**A0A0D3BJI9 PLAT domain-containing protein, Brassica oleracea**

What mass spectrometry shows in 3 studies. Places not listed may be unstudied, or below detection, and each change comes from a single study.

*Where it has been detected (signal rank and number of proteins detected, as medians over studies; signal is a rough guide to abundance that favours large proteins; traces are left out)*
  leaf	#960 of 5200 (1 study)

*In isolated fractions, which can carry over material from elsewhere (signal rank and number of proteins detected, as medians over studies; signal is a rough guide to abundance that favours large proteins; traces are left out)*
  oral secretion, regurgitant (Pieris brassicae with Brassica oleracea)	#110 of 480 (1 study)
  apoplast, extracellular vesicles	#240 of 890 (1 study)